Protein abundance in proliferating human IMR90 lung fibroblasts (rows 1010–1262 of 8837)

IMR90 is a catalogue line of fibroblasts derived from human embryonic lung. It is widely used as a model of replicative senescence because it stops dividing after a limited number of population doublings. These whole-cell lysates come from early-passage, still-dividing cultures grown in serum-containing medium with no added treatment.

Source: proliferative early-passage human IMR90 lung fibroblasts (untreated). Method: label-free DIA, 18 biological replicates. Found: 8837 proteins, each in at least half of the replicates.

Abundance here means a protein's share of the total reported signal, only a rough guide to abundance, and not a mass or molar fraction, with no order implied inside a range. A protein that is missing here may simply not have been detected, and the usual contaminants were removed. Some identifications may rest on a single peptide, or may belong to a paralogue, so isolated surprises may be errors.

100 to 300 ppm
Symbol	Accession	Protein
ABCF1	Q8NE71	ATP-binding cassette sub-family F member 1
ABHD14B	Q96IU4	Putative protein-lysine deacylase ABHD14B
ACO2	Q99798	Aconitate hydratase, mitochondrial
ADAR	P55265	Double-stranded RNA-specific adenosine deaminase
ADK	P55263	Adenosine kinase
ADSL	P30566	Adenylosuccinate lyase
AFAP1	Q8N556	Actin filament-associated protein 1
AHCYL1	O43865	S-adenosylhomocysteine hydrolase-like protein 1
AIMP1	Q12904	Aminoacyl tRNA synthase complex-interacting multifunctional protein 1
AK2	P54819	Adenylate kinase 2, mitochondrial
AMPD2	Q01433	AMP deaminase 2
ANP32E	Q9BTT0	Acidic leucine-rich nuclear phosphoprotein 32 family member E
ANXA4	P09525	Annexin A4
ANXA7	P20073	Annexin A7
AP1M1	Q9BXS5	AP-1 complex subunit mu-1
AP3D1	O14617	AP-3 complex subunit delta-1
APEH	P13798	Acylamino-acid-releasing enzyme
API5	Q9BZZ5	Apoptosis inhibitor 5
ARF5	P84085	ADP-ribosylation factor 5
ARL6IP1	Q15041	ADP-ribosylation factor-like protein 6-interacting protein 1
ATP6V0D1	P61421	V-type proton ATPase subunit d 1
BPNT1	O95861	3'(2'),5'-bisphosphate nucleotidase 1
BPTF	Q12830	Nucleosome-remodeling factor subunit BPTF
BZW2	Q9Y6E2	eIF5-mimic protein 1
CAB39	Q9Y376	Calcium-binding protein 39
CARM1	Q86X55	Histone-arginine methyltransferase CARM1
CAVIN2	O95810	Caveolae-associated protein 2
CCAR2	Q8N163	Cell cycle and apoptosis regulator protein 2
CCN2	P29279	CCN family member 2
CD9	P21926	CD9 antigen
CDV3	Q9UKY7	Protein CDV3 homolog
CHCHD3	Q9NX63	MICOS complex subunit MIC19
CHMP6	Q96FZ7	Charged multivesicular body protein 6
CHORDC1	Q9UHD1	Cysteine and histidine-rich domain-containing protein 1
CIRBP	Q14011	Cold-inducible RNA-binding protein
CNDP2	Q96KP4	Cytosolic non-specific dipeptidase
CNPY2	Q9Y2B0	Protein canopy homolog 2
COPS2	P61201	COP9 signalosome complex subunit 2
COPS4	Q9BT78	COP9 signalosome complex subunit 4
COPS5	Q92905	COP9 signalosome complex subunit 5
COPS6	Q7L5N1	COP9 signalosome complex subunit 6
COPS7B	Q9H9Q2	COP9 signalosome complex subunit 7b
CORO6	Q6QEF8	Coronin-6
COX6C	P09669	Cytochrome c oxidase subunit 6C
CPSF6	Q16630	Cleavage and polyadenylation specificity factor subunit 6
CSNK2B	P67870	Casein kinase II subunit beta
CTHRC1	Q96CG8	Collagen triple helix repeat-containing protein 1
CTSA	P10619	Lysosomal protective protein
DAB2	P98082	Disabled homolog 2
DBNL	Q9UJU6	Drebrin-like protein
DDAH2	O95865	Putative hydrolase DDAH2
DDT	P30046	D-dopachrome decarboxylase
DDX39A	O00148	ATP-dependent RNA helicase DDX39A
DDX46	Q7L014	Probable ATP-dependent RNA helicase DDX46
DHX57	Q6P158	Putative ATP-dependent RNA helicase DHX57
DIABLO	Q9NR28	Diablo IAP-binding mitochondrial protein
DKC1	O60832	H/ACA ribonucleoprotein complex subunit DKC1
DLAT	P10515	Dihydrolipoyllysine-residue acetyltransferase component of pyruvate dehydrogenase complex, mitochondrial
DNAJB1	P25685	DnaJ homolog subfamily B member 1
DNAJB11	Q9UBS4	DnaJ homolog subfamily B member 11
DNAJC13	O75165	DnaJ homolog subfamily C member 13
DNAJC8	O75937	DnaJ homolog subfamily C member 8
DNM1L	O00429	Dynamin-1-like protein
DPYSL3	Q14195	Dihydropyrimidinase-related protein 3
DRG1	Q9Y295	Developmentally-regulated GTP-binding protein 1
DYNC1LI1	Q9Y6G9	Cytoplasmic dynein 1 light intermediate chain 1
EDIL3	O43854	EGF-like repeat and discoidin I-like domain-containing protein 3
EGFR	P00533	Epidermal growth factor receptor
EIF2AK2	P19525	Interferon-induced, double-stranded RNA-activated protein kinase
EIF5B	O60841	Eukaryotic translation initiation factor 5B
ENAH	Q8N8S7	Protein enabled homolog
ENG	P17813	Endoglin
EPHX1	P07099	Epoxide hydrolase 1
ERH	P84090	Enhancer of rudimentary homolog
ERLIN2	O94905	Erlin-2
ERO1A	Q96HE7	ERO1-like protein alpha
ETHE1	O95571	Persulfide dioxygenase ETHE1, mitochondrial
FAM3C	Q92520	Protein FAM3C
FAM98A	Q8NCA5	Protein FAM98A
FARSA	Q9Y285	Phenylalanine--tRNA ligase alpha subunit
FLII	Q13045	Protein flightless-1 homolog
G3BP2	Q9UN86	Ras GTPase-activating protein-binding protein 2
GBF1	Q92538	Golgi-specific brefeldin A-resistance guanine nucleotide exchange factor 1
GLG1	Q92896	Golgi apparatus protein 1
GNAS	GNAS	
GNPDA1	P46926	Glucosamine-6-phosphate deaminase 1
GORASP2	Q9H8Y8	Golgi reassembly-stacking protein 2
GOT1	P17174	Aspartate aminotransferase, cytoplasmic
GPS1	Q13098	COP9 signalosome complex subunit 1
GRB2	P62993	Growth factor receptor-bound protein 2
GRHPR	Q9UBQ7	Glyoxylate reductase/hydroxypyruvate reductase
GSS	P48637	Glutathione synthetase
GTPBP4	Q9BZE4	GTP-binding protein 4
H2AX	P16104	Histone H2AX
H2BC12L	P57053	Histone H2B type F-S
HADH	Q16836	Hydroxyacyl-coenzyme A dehydrogenase, mitochondrial
HEBP2	Q9Y5Z4	Heme-binding protein 2
HERC4	Q5GLZ8	Probable E3 ubiquitin-protein ligase HERC4
HGS	O14964	Hepatocyte growth factor-regulated tyrosine kinase substrate
HMGB3	O15347	High mobility group protein B3
HMOX1	P09601	Heme oxygenase 1
HPRT1	P00492	Hypoxanthine-guanine phosphoribosyltransferase
IDH3A	P50213	Isocitrate dehydrogenase [NAD] subunit alpha, mitochondrial
IDH3B	O43837	Isocitrate dehydrogenase [NAD] subunit beta, mitochondrial
KDELR1	P24390	ER lumen protein-retaining receptor 1
KDELR3	O43731	ER lumen protein-retaining receptor 3
KIF5B	P33176	Kinesin-1 heavy chain
KLC1	Q07866	Kinesin light chain 1
LAMC1	P11047	Laminin subunit gamma-1
LARS1	Q9P2J5	Leucine--tRNA ligase, cytoplasmic
LBR	Q14739	Delta(14)-sterol reductase LBR
LPP	Q93052	Lipoma-preferred partner
LRP1	Q07954	Prolow-density lipoprotein receptor-related protein 1
LRRC47	Q8N1G4	Leucine-rich repeat-containing protein 47
LSS	P48449	Lanosterol synthase
MAP1A	P78559	Microtubule-associated protein 1A
MCAM	P43121	Cell surface glycoprotein MUC18
MCM4	P33991	DNA replication licensing factor MCM4
ME1	P48163	NADP-dependent malic enzyme
MESD	Q14696	LRP chaperone MESD
METAP2	P50579	Methionine aminopeptidase 2
MOGS	Q13724	Mannosyl-oligosaccharide glucosidase
MON1A	Q86VX9	Vacuolar fusion protein MON1 homolog A
MPRIP	Q6WCQ1	Myosin phosphatase Rho-interacting protein
MRTO4	Q9UKD2	mRNA turnover protein 4 homolog
MSH2	P43246	DNA mismatch repair protein Msh2
MTA2	O94776	Metastasis-associated protein MTA2
MTCH1	Q9NZJ7	Mitochondrial carrier homolog 1
MYBBP1A	Q9BQG0	Myb-binding protein 1A
MYG1	Q9HB07	MYG1 exonuclease
MYH10	P35580	Myosin-10
MYO1B	O43795	Unconventional myosin-Ib
MYO9B	Q13459	Unconventional myosin-IXb
NCAPG	Q9BPX3	Condensin complex subunit 3
NCKAP1	Q9Y2A7	Nck-associated protein 1
NDUFA13	Q9P0J0	NADH dehydrogenase [ubiquinone] 1 alpha subcomplex subunit 13
NDUFS1	P28331	NADH-ubiquinone oxidoreductase 75 kDa subunit, mitochondrial
NDUFS2	O75306	NADH dehydrogenase [ubiquinone] iron-sulfur protein 2, mitochondrial
NECTIN2	Q92692	Nectin-2
NENF	Q9UMX5	Neudesin
NNT	Q13423	NAD(P) transhydrogenase, mitochondrial
NOP56	O00567	Nucleolar protein 56
NPC2	P61916	NPC intracellular cholesterol transporter 2
NRBP1	Q9UHY1	Nuclear receptor-binding protein
NRDC	O43847	Nardilysin
NSUN2	Q08J23	RNA cytosine C(5)-methyltransferase NSUN2
NTMT1	Q9BV86	N-terminal Xaa-Pro-Lys N-methyltransferase 1
NUCKS1	Q9H1E3	Nuclear ubiquitous casein and cyclin-dependent kinase substrate 1
NUDT5	Q9UKK9	ADP-sugar pyrophosphatase
PACSIN2	Q9UNF0	Protein kinase C and casein kinase substrate in neurons protein 2
PAK2	Q13177	Serine/threonine-protein kinase PAK 2
PDGFRA	P16234	Platelet-derived growth factor receptor alpha
PDHB	P11177	Pyruvate dehydrogenase E1 component subunit beta, mitochondrial
PDXK	O00764	Pyridoxal kinase
PFDN2	Q9UHV9	Prefoldin subunit 2
PI4K2A	Q9BTU6	Phosphatidylinositol 4-kinase type 2-alpha
PITPNB	P48739	Phosphatidylinositol transfer protein beta isoform
PITRM1	Q5JRX3	Presequence protease, mitochondrial
PLOD2	O00469	Procollagen-lysine,2-oxoglutarate 5-dioxygenase 2
PLPP3	O14495	Phospholipid phosphatase 3
PNP	P00491	Purine nucleoside phosphorylase
POLR2E	P19388	DNA-directed RNA polymerases I, II, and III subunit RPABC1
PPM1G	O15355	Protein phosphatase 1G
PPP1R12A	O14974	Protein phosphatase 1 regulatory subunit 12A
PPP1R7	Q15435	Protein phosphatase 1 regulatory subunit 7
PPP1R8	Q12972	Nuclear inhibitor of protein phosphatase 1
PPP3CA	Q08209	Protein phosphatase 3 catalytic subunit alpha
PPP4R1	Q8TF05	Serine/threonine-protein phosphatase 4 regulatory subunit 1
PPP6R3	Q5H9R7	Serine/threonine-protein phosphatase 6 regulatory subunit 3
PRKAR2A	P13861	cAMP-dependent protein kinase type II-alpha regulatory subunit
PRKCA	P17252	Protein kinase C alpha type
PSIP1	O75475	PC4 and SFRS1-interacting protein
PSME2	Q9UL46	Proteasome activator complex subunit 2
PTGES3	Q15185	Prostaglandin E synthase 3
PTGR1	Q14914	Prostaglandin reductase 1
PTK7	Q13308	Inactive tyrosine-protein kinase 7
PTMS	P20962	Parathymosin
PTPN1	P18031	Tyrosine-protein phosphatase non-receptor type 1
PTPN11	Q06124	Tyrosine-protein phosphatase non-receptor type 11
PYCR1	P32322	Pyrroline-5-carboxylate reductase 1, mitochondrial
RAB21	Q9UL25	Ras-related protein Rab-21
RAB33B	Q9H082	Ras-related protein Rab-33B
RAB6A	P20340	Ras-related protein Rab-6A
RAB8A	P61006	Ras-related protein Rab-8A
RALA	P11233	Ras-related protein Ral-A
RAP1GDS1	P52306	Rap1 GTPase-GDP dissociation stimulator 1
RBBP7	Q16576	Histone-binding protein RBBP7
RBM14	Q96PK6	RNA-binding protein 14
RBM8A	Q9Y5S9	RNA-binding protein 8A
RER1	O15258	Protein RER1
RHOA	P61586	Transforming protein RhoA
RIC8A	Q9NPQ8	Chaperone Ric-8A
RNF20	Q5VTR2	E3 ubiquitin-protein ligase BRE1A
RNPEP	Q9H4A4	Aminopeptidase B
RO60	P10155	RNA-binding protein RO60
RRM1	P23921	Ribonucleoside-diphosphate reductase large subunit
RRM2	P31350	Ribonucleoside-diphosphate reductase subunit M2
S100A13	Q99584	Protein S100-A13
SAMM50	Q9Y512	Sorting and assembly machinery component 50 homolog
SCCPDH	Q8NBX0	Saccharopine dehydrogenase-like oxidoreductase
SCFD1	Q8WVM8	Sec1 family domain-containing protein 1
SDHA	P31040	Succinate dehydrogenase [ubiquinone] flavoprotein subunit, mitochondrial
SEC24C	P53992	Protein transport protein Sec24C
SF1	Q15637	Splicing factor 1
SF3B6	Q9Y3B4	Splicing factor 3B subunit 6
SIPA1	Q96FS4	Signal-induced proliferation-associated protein 1
SLC25A11	Q02978	Mitochondrial 2-oxoglutarate/malate carrier protein
SLC35B2	Q8TB61	Adenosine 3'-phospho 5'-phosphosulfate transporter 1
SNU13	P55769	NHP2-like protein 1
SNX12	Q9UMY4	Sorting nexin-12
SNX18	Q96RF0	Sorting nexin-18
SOAT1	P35610	Sterol O-acyltransferase 1
SPARC	P09486	SPARC
SPCS2	Q15005	Signal peptidase complex subunit 2
SPTLC1	O15269	Serine palmitoyltransferase 1
SRGAP2	O75044	SLIT-ROBO Rho GTPase-activating protein 2
SRP72	O76094	Signal recognition particle subunit SRP72
SRPRA	P08240	Signal recognition particle receptor subunit alpha
SRRM1	Q8IYB3	Serine/arginine repetitive matrix protein 1
SRRM2	Q9UQ35	Serine/arginine repetitive matrix protein 2
SSR3	Q9UNL2	Translocon-associated protein subunit gamma
STT3B	Q8TCJ2	Dolichyl-diphosphooligosaccharide--protein glycosyltransferase subunit STT3B
SUCLA2	Q9P2R7	Succinate--CoA ligase [ADP-forming] subunit beta, mitochondrial
SUCLG2	Q96I99	Succinate--CoA ligase [GDP-forming] subunit beta, mitochondrial
TCERG1	O14776	Transcription elongation regulator 1
TIPRL	O75663	TIP41-like protein
TJP2	Q9UDY2	Tight junction protein 2
TM9SF2	Q99805	Transmembrane 9 superfamily member 2
TM9SF3	Q9HD45	Transmembrane 9 superfamily member 3
TMEM123	Q8N131	Porimin
TMOD3	Q9NYL9	Tropomodulin-3
TMX1	Q9H3N1	Thioredoxin-related transmembrane protein 1
TOP1	P11387	DNA topoisomerase 1
TOP2B	Q02880	DNA topoisomerase 2-beta
TOR1AIP1	Q5JTV8	Torsin-1A-interacting protein 1
TRA2A	Q13595	Transformer-2 protein homolog alpha
TRAM1	Q15629	Translocating chain-associated membrane protein 1
TSPO	TSPO	
TUBAL3	A6NHL2	Tubulin alpha chain-like 3
UBA6	A0AVT1	Ubiquitin-like modifier-activating enzyme 6
UBE2V2	Q15819	Ubiquitin-conjugating enzyme E2 variant 2
UFM1	P61960	Ubiquitin-fold modifier 1
UQCRC1	P31930	Cytochrome b-c1 complex subunit 1, mitochondrial
UROD	P06132	Uroporphyrinogen decarboxylase
USP10	Q14694	Ubiquitin carboxyl-terminal hydrolase 10
VAPB	O95292	Vesicle-associated membrane protein-associated protein B/C
VBP1	P61758	Prefoldin subunit 3
VPS33A	Q96AX1	Vacuolar protein sorting-associated protein 33A
WASHC5	Q12768	WASH complex subunit 5
XPNPEP1	Q9NQW7	Xaa-Pro aminopeptidase 1
YIF1B	Q5BJH7	Protein YIF1B
ZMPSTE24	O75844	CAAX prenyl protease 1 homolog
ZNF207	O43670	BUB3-interacting and GLEBS motif-containing protein ZNF207